## GM3 42:1;O2

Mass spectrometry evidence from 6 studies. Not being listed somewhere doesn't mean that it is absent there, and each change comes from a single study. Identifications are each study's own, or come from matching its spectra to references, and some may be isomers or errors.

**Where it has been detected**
• blood plasma (Homo sapiens)  1 study
• A375 cells (Homo sapiens)  1 study
• aortic valve (Homo sapiens)  1 study
• RCC4 cells (Homo sapiens)  1 study
• ear skin (Mus musculus)  1 study
• eye (Mus musculus)  1 study
• lung (Rattus norvegicus)  1 study

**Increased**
• calcific vs mildly diseased section, in tricuspid aortic valve tissue from female patients with fibro-calcific aortic valve disease: 1.8x (n=6)
• calcific vs mildly diseased section, in tricuspid aortic valve tissue from male patients with fibro-calcific aortic valve disease: 2x (n=8)